# C52B11.5, NF-kappa-B inhibitor-interacting Ras-like protein 1, Caenorhabditis elegans

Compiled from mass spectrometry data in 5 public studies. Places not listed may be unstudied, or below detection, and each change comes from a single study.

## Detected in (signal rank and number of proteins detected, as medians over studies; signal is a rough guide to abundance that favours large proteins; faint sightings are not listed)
* intestine [rank 1000 of 2100 (1 study)]
* whole body [rank 3200 of 5200 (3 studies, 2300 to 4000)]
* young adult [rank 3300 of 5400 (1 study)]

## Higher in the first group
* whole adult Caenorhabditis elegans worms fed E. coli HT115 | tif-1A RNAi vs control RNAi at adult day 12 | 2.6x (n=5)

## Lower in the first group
* whole adult Caenorhabditis elegans worms fed E. coli HT115 | adult day 12 vs adult day 2, both control RNAi | 4.2x (n=5)

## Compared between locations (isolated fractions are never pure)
* Caenorhabditis elegans | gonad vs intestine, single-worm tissue | quantified only in intestine, 1 worm (n=6)
* Caenorhabditis elegans | gonad vs intestine, tissue pooled from five worms | quantified only in intestine, 5 worms (n=4)
* Caenorhabditis elegans | gonad vs intestine | quantified only in intestine (n=3)